== Actin-related protein 2 (CTHT_0041870) in Chaetomium thermophilum ==

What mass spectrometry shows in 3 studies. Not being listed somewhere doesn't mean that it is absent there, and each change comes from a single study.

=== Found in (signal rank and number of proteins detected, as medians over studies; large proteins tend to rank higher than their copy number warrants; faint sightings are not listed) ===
• cultured cells; no. 640 of 5000 (1 study)
• mycelium; no. 870 of 3700 (1 study)

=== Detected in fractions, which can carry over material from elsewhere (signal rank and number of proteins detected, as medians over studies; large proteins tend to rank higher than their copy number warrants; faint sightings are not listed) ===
• cultured cells, high-molecular-weight SEC fractions; no. 380 of 3000 (1 study)